**Cathepsin B (ctsba) in Danio rerio**

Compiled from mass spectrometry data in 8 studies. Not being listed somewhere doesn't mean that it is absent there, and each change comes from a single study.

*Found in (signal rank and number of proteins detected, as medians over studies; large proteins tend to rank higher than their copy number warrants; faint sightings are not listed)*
  larval trunk | no. 610 of 5700 (1 study)
  PAC2 cells | no. 1400 of 6400 (1 study)
  liver | no. 480 of 700 (1 study)
  embryo | no. 1200 of 3800 (1 study)
  gastrointestinal tract | no. 900 of 1700 (1 study)
  endothelial cells | no. 1000 of 2000 (1 study)
  atrium | no. 1800 of 5300 (1 study)
  ventricle | no. 2000 of 5000 (1 study)
  sperm | no. 2900 of 4700 (1 study)

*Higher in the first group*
  zebrafish PAC2 embryonic cell line cultured cells | day 14 (stationary phase) vs day 8 (exponential phase) | 1.9× (n=4)
  zebrafish PAC2 embryonic cell line cultured cells | day 28 (late stationary phase) vs day 4 (early exponential phase) | 3.2× (n=3)